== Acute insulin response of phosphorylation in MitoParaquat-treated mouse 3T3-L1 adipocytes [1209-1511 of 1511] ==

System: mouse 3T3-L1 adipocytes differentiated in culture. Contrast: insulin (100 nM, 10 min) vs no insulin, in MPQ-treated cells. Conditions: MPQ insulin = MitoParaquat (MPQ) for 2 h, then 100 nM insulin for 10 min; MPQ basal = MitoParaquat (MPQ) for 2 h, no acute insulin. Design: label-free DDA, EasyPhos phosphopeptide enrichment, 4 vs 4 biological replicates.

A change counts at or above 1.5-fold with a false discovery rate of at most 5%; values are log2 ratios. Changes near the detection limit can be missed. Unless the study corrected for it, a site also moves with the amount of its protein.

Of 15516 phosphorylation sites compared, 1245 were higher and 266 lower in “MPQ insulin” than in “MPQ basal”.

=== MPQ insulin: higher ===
• Zc3h12a S454 [Q5D1E7] | +1.3
• Anxa2 Y30 [P07356] | +1.3
• Cast S324 [P51125] | +1.3
• Stx7 S129 [O70439] | +1.3
• Dop1b S1167 [Q3UHQ6] | +1.3
• Mia2 S1271 [Q91ZV0] | +1.3
• Tnks1bp1 S568 [P58871] | +1.3
• Sox5 T413 [P35710] | +1.3
• Irs2 S520 [P81122] | +1.3
• Ulk1 S477 and/or S479 [O70405] | +1.3
• Zfp395 S444 [E9Q5N9] | +1.3
• Mavs S186 [Q8VCF0] | +1.3
• Nek9 S834 [Q8K1R7] | +1.3
• Caskin2 S471 [Q8VHK1] | +1.3
• Plpp6 S24 [Q9D4F2] | +1.3
• Irs2 S573 [P81122] | +1.3
• Ppp6r1 S745 [Q7TSI3] | +1.3
• Gphn S188 [Q8BUV3] | +1.3
• Mast4 S2517 [Q811L6] | +1.3
• Zc3hc1 S394 [Q80YV2] | +1.3
• Arhgef17 S412 [Q80U35] | +1.3
• Ark2n S66 [Q8BH50] | +1.3
• Tnks1bp1 S1657 [P58871] | +1.3
• Ahnak S3140 [E9Q616] | +1.3
• Ppp1r12a S478 [Q9DBR7] | +1.3
• Stk3 S391 [Q9JI10] | +1.3
• Hnrnpab S260 [Q99020] | +1.3
• Irs2 T524 [P81122] | +1.3
• Rsbn1 T793 [Q80T69] | +1.3
• Nup153 S615 [E9Q3G8] | +1.3
• Brwd1 S697 [Q921C3] | +1.3
• Zfp395 T256 [E9Q5N9] | +1.3
• Zeb2 S647 [Q9R0G7] | +1.3
• Anks1a S903 [P59672] | +1.3
• Ugdh T474 [O70475] | +1.2
• Ahctf1 S1092 [Q8CJF7] | +1.2
• Bcl9l S118 [Q67FY2] | +1.2
• Ncor2 Y1581 [Q9WU42] | +1.2
• Rtkn S106 [Q8C6B2] | +1.2
• Larp1 T759 [Q6ZQ58] | +1.2
• Ahnak S4789 [E9Q616] | +1.2
• Arhgap39 T252 [P59281] | +1.2
• Gphn S194 [Q8BUV3] | +1.2
• Pdxdc1 T691 [Q99K01] | +1.2
• Nup153 S822 [E9Q3G8] | +1.2
• Nup153 S339 [E9Q3G8] | +1.2
• Lyst S195 [P97412] | +1.2
• Sh3pxd2a S1047 [O89032] | +1.2
• Ahnak T423 [E9Q616] | +1.2
• Irs1 T441 [P35569] | +1.2
• Rtn4 S109 [Q99P72] | +1.2
• Arhgef1 S905 [Q61210] | +1.2
• Gli2 S1087 [Q0VGT2] | +1.2
• Srpk2 S490 [O54781] | +1.2
• Ppp1r35 S85 [Q9D8C8] | +1.2
• Dlc1 S129 [Q9R0Z9] | +1.2
• Ranbp2 T2342 [Q9ERU9] | +1.2
• Clint1 S319 [Q99KN9] | +1.2
• Kmt2d S2299 [Q6PDK2] | +1.2
• Bcas3 S871 [Q8CCN5] | +1.2
• Tbc1d5 S578 [Q80XQ2] | +1.2
• Irs2 S303 [P81122] | +1.2
• Arfip1 S79 [G5E8V9] | +1.2
• Mtus1 S751 [Q5HZI1] | +1.2
• Sh3kbp1 S274 [Q8R550] | +1.2
• Specc1 S847 [Q5SXY1] | +1.2
• Sash1 S400 [P59808] | +1.2
• Sync S32 [Q9EPM5] | +1.2
• Irs2 S385 [P81122] | +1.2
• Prrc2c S102 [Q3TLH4] | +1.2
• Kank1 S325 [E9Q238] | +1.2
• Ncor2 S1579 [Q9WU42] | +1.2
• Zmynd8 S553 [A2A484] | +1.2
• Sh3bp2 S414 [Q06649] | +1.1
• Ahnak T5569 [E9Q616] | +1.1
• Prkag2 S196 [Q91WG5] | +1.1
• Eif4g3 S436 [Q80XI3] | +1.1
• Phc3 S840 [Q8CHP6] | +1.1
• Farp1 S899 [F8VPU2] | +1.1
• Stmn1 S16 [P54227] | +1.1
• Ahnak S257 [E9Q616] | +1.1
• Fhod1 S502 [Q6P9Q4] | +1.1
• Adam17 T735 [Q9Z0F8] | +1.1
• Dis3 T947 [Q9CSH3] | +1.1
• Tns1 S1126 [E9Q0S6] | +1.1
• Dlc1 S86 [Q9R0Z9] | +1.1
• Mier1 S487 [Q5UAK0] | +1.1
• Fbxo42 S365 [Q6PDJ6] | +1.1
• Cic S643 [Q924A2] | +1.1
• Cd2ap S458 [Q9JLQ0] | +1.1
• Rbm7 S125 [Q9CQT2] | +1.1
• Cobll1 S1092 [Q3UMF0] | +1.1
• Snapin S133 [Q9Z266] | +1.1
• Setd2 S753 [E9Q5F9] | +1.1
• Slc30a6 S382 [Q8BJM5] | +1.1
• Hps5 T664 [P59438] | +1.1
• Rab3il1 S169 [Q8VDV3] | +1.1
• Rere S1258 [Q80TZ9] | +1.1
• Cep170 T912 [Q6A065] | +1.1
• Tns2 S120 [Q8CGB6] | +1.1
• Rgcc S97 [Q9DBX1] | +1.1
• Larp4b S500 [Q6A0A2] | +1.1
• Zc3hc1 S343 [Q80YV2] | +1.1
• Atxn2l S687 [Q7TQH0] | +1.1
• Zyx S336 [Q62523] | +1.1
• Sorbs1 S261 [Q62417] | +1.1
• Map3k1 S518 [P53349] | +1.1
• Slc20a2 S385 [Q80UP8] | +1.1
• Tnks1bp1 S887 [P58871] | +1.1
• Phldb1 S976 [Q6PDH0] | +1.1
• Otud4 S1000 [B2RRE7] | +1.1
• Lgalsl S25 [Q8VED9] | +1.1
• Acin1 S208 [Q9JIX8] | +1.1
• Rrn3 S42 [B2RS91] | +1.1
• Srpk2 S487 [O54781] | +1.1
• Ulk1 S622 [O70405] | +1.1
• Tnks1bp1 S178 [P58871] | +1.1
• Arhgef7 S673 [Q9ES28] | +1.1
• Fam8a1 S45 [Q3URQ4] | +1.1
• Braf S135 [P28028] | +1.1
• Tmcc3 S15 [Q8R310] | +1.1
• Nr2c2 S219 [P49117] | +1.1
• Ube3b S420 [Q9ES34] | +1.1
• Cdc42ep3 S75 [Q9CQC5] | +1.1
• Tmem134 S70 [Q8R0J4] | +1.1
• Ap3d1 T758 [O54774] | +1.1
• Cblb S483 [Q3TTA7] | +1.0
• Gpbp1l1 S289 [Q6NZP2] | +1.0
• Spag9 T217 [Q58A65] | +1.0
• Add1 T614 [Q9QYC0] | +1.0
• Cpsf7 S205 [Q8BTV2] | +1.0
• Tead3 S148 [P70210] | +1.0
• Hdac4 S465 [Q6NZM9] | +1.0
• Tut4 S176 [B2RX14] | +1.0
• MGI:1921461 S964 [Q3TEI4] | +1.0
• Irs2 S635 [P81122] | +1.0
• Rif1 S1565 [Q6PR54] | +1.0
• Huwe1 S3922 and/or T3927 [Q7TMY8] | +1.0
• Araf S255 [P04627] | +1.0
• Atg16l1 S287 [Q8C0J2] | +1.0
• Arhgef12 S1327 [Q8R4H2] | +1.0
• Synrg S1067 [Q5SV85] | +1.0
• Unk S385 [Q8BL48] | +1.0
• Cpsf7 S212 [Q8BTV2] | +1.0
• Cpsf7 S211 [Q8BTV2] | +1.0
• Rai14 S914 [Q9EP71] | +1.0
• Mast3 S168 [Q3U214] | +1.0
• Dock7 S180 [Q8R1A4] | +1.0
• Cnnm4 S661 [Q69ZF7] | +1.0
• Ahnak S576 [E9Q616] | +1.0
• Ap3d1 S755 [O54774] | +1.0
• Mideas S988 [E9Q2I4] | +1.0
• Eif4ebp1 S82 [Q60876] | +1.0
• Znrf2 S75 [Q71FD5] | +1.0
• Raver1 S576 [Q9CW46] | +1.0
• Rptor S863 [Q8K4Q0] | +1.0
• Spag9 S730 [Q58A65] | +1.0
• Tfeb S108 [Q9R210] | +1.0
• Snx9 S175 [Q91VH2] | +1.0
• Rbm7 S136 [Q9CQT2] | +1.0
• Ankrd17 S2043 [Q99NH0] | +1.0
• Znf318 Y726 [Q99PP2] | +1.0
• Bcl9 S916 [Q9D219] | +1.0
• Ahnak S3253 [E9Q616] | +1.0
• Ldb3 S179 [Q9JKS4] | +1.0
• Bag3 S380 [Q9JLV1] | +1.0
• Champ1 S309 [Q8K327] | +1.0
• Nup153 S335 [E9Q3G8] | +1.0
• Stard13 S572 [Q923Q2] | +0.9
• Ppp1r10 S313 [Q80W00] | +0.9
• Add3 S402 [Q9QYB5] | +0.9
• Farp2 S1058 [Q91VS8] | +0.9
• Pcnp T139 [Q6P8I4] | +0.9
• Tjp1 S1614 [P39447] | +0.9
• Mtss1 S636 [Q8R1S4] | +0.9
• Zfr S1054 [O88532] | +0.9
• Pard3 S695 [Q99NH2] | +0.9
• Spen S1283 [Q62504] | +0.9
• Pikfyve S299 [Q9Z1T6] | +0.9
• Mark2 S616 [Q05512] | +0.9
• Cnot4 S432 [Q8BT14] | +0.9
• Eif4g1 S352 [Q6NZJ6] | +0.9
• Srrm2 S2335 [Q8BTI8] | +0.9
• Xrn1 S1382 [P97789] | +0.9
• Irs1 S887 [P35569] | +0.9
• Pxn S258 [Q8VI36] | +0.9
• Zyx S300 [Q62523] | +0.9
• Serbp1 S234 [Q9CY58] | +0.9
• Edc3 S131 [Q8K2D3] | +0.9
• Irs1 S3 [P35569] | +0.9
• Ppp1r12a S409 [Q9DBR7] | +0.9
• Ahnak2 S652 [Q3URZ6] | +0.9
• Zfyve16 S310 [Q80U44] | +0.9
• Ccdc6 S237 [D3YZP9] | +0.9
• Irf2bpl S641 [Q8K3X4] | +0.9
• Frmd4a S696 [Q8BIE6] | +0.9
• Ugdh Y473 [O70475] | +0.9
• Anapc1 S688 [P53995] | +0.9
• Pabir1 S59 [Q9DB52] | +0.9
• Depdc5 S579 [P61460] | +0.9
• Fnbp1 S358 [Q80TY0] | +0.9
• Cobll1 S1028 [Q3UMF0] | +0.9
• Zkscan3 S223 [Q91VW9] | +0.9
• Sh3pxd2a S1029 [O89032] | +0.9
• Sipa1l2 S149 [Q80TE4] | +0.9
• Arhgef17 S486 [Q80U35] | +0.9
• Txlna S523 [Q6PAM1] | +0.8
• Emsy T171 and/or S173 [Q8BMB0] | +0.8
• Necap2 S181 [Q9D1J1] | +0.8
• Map4k4 S646 [P97820] | +0.8
• Tnks1bp1 S1241 [P58871] | +0.8
• Bltp3b S890 [A2RSJ4] | +0.8
• Slc36a2 S9 [Q8BHK3] | +0.8
• Atxn2l S109 [Q7TQH0] | +0.8
• Ptk2 S910 [P34152] | +0.8
• Frs2 S365 [Q8C180] | +0.8
• Baiap2 S326 [Q8BKX1] | +0.8
• Fam13a S267 [Q8BGI4] | +0.8
• Ahnak S4740 [E9Q616] | +0.8
• Smg7 S732 [Q5RJH6] | +0.8
• Lrrfip2 S18 [Q91WK0] | +0.8
• Sipa1l1 S1544 [Q8C0T5] | +0.8
• Stx12 S142 [Q9ER00] | +0.8
• Fchsd2 S646 [Q3USJ8] | +0.8
• Tnip1 S279 [Q9WUU8] | +0.8
• Hcfc1 S1516 [Q61191] | +0.8
• Usp15 S229 [Q8R5H1] | +0.8
• Limch1 S757 [Q3UH68] | +0.8
• Wnk1 S1973 [P83741] | +0.8
• Prkag2 S122 [Q91WG5] | +0.8
• Tns2 S835 [Q8CGB6] | +0.8
• Atf2 S72 [P16951] | +0.8
• Uba1 S13 [Q02053] | +0.8
• Cep170b S1186 [Q80U49] | +0.8
• Akt2 S126 [Q60823] | +0.8
• Ogfr S403 [Q99PG2] | +0.8
• Larp4 S579 [Q8BWW4] | +0.8
• Med1 T1217 [Q925J9] | +0.8
• Nelfa S363 [Q8BG30] | +0.8
• Cic S426 [Q924A2] | +0.8
• Srrm2 S1650 [Q8BTI8] | +0.8
• Ranbp3 S148 [Q9CT10] | +0.8
• Trappc9 S953 [Q3U0M1] | +0.8
• Cast S120 [P51125] | +0.8
• Cald1 S764 [E9QA15] | +0.8
• Pkn2 S582 [Q8BWW9] | +0.8
• Map3k2 S153 [Q61083] | +0.8
• Phldb1 S382 [Q6PDH0] | +0.8
• Pdzd8 S515 [B9EJ80] | +0.8
• Bcl9l S21 and/or S25 [Q67FY2] | +0.8
• Daxx S515 [O35613] | +0.7
• Sorbs1 S441 [Q62417] | +0.7
• Nfx1 S81 [B1AY10] | +0.7
• Cobll1 S896 [Q3UMF0] | +0.7
• Ehbp1l1 S1383 [Q99MS7] | +0.7
• Rab1b S179 [Q9D1G1] | +0.7
• Med1 S1209 [Q925J9] | +0.7
• Mrgbp S195 [Q9DAT2] | +0.7
• Rab11fip2 S277 [G3XA57] | +0.7
• Rab11fip5 S640 [Q8R361] | +0.7
• Prrc2b S555 [Q7TPM1] | +0.7
• Mrtfa T488 [Q8K4J6] | +0.7
• Entr1 S241 and/or S245 [A2AIW0] | +0.7
• Ankrd17 S2041 [Q99NH0] | +0.7
• Ccdc186 S745 [Q8C9S4] | +0.7
• Nup188 S1719 [Q6ZQH8] | +0.7
• Slc12a7 S50 [Q9WVL3] | +0.7
• Cic S1403 [Q924A2] | +0.7
• Mrtfa S492 [Q8K4J6] | +0.7
• Cdc42bpa S1706 [Q3UU96] | +0.7
• Frmd8 S21 and/or S24 [Q3UFK8] | +0.7
• Ccdc102a S26 [Q3TMW1] | +0.7
• Ncor2 S1749 [Q9WU42] | +0.7
• Rbm3 S133 [O89086] | +0.7
• Atg2b S496 [Q80XK6] | +0.7
• Rfc1 S155 [P35601] | +0.7
• Ncor2 S1746 [Q9WU42] | +0.7
• Ifngr1 S379 [P15261] | +0.7
• Zyx S272 [Q62523] | +0.7
• Arfgap3 S331 [Q9D8S3] | +0.7
• Znf830 S187 [Q8R1N0] | +0.6
• Bag3 S404 [Q9JLV1] | +0.6
• Afap1 S549 [Q80YS6] | +0.6
• Foxk2 S389 [Q3UCQ1] | +0.6
• Tnks1bp1 S763 [P58871] | +0.6
• Stk4 S418 [Q9JI11] | +0.6
• Ripor1 S347 [Q68FE6] | +0.6
• Rbms2 S33 [Q8VC70] | +0.6
• Nfib S333 [P97863] | +0.6
• Tfeb S121 [Q9R210] | +0.6
• Rbm14 S618 [Q8C2Q3] | +0.6
• Lats1 S463 [Q8BYR2] | +0.6
• Tns2 Y483 [Q8CGB6] | +0.6
• Mical3 S1187 [Q8CJ19] | +0.6
• Peg10 S30 [Q7TN75] | +0.6
• Fchsd2 S644 [Q3USJ8] | +0.6
• Tle3 S263 and/or S267 [Q08122] | +0.6
• Ankrd44 S983 [B2RXR6] | +0.6
• Peg10 S307 [Q7TN75] | +0.6
• Wnk1 S165 [P83741] | +0.6
• Thrap3 S253 [Q569Z6] | +0.6
• Hgsnat S238 [Q3UDW8] | +0.6
• Zdhhc5 S432 [Q8VDZ4] | +0.6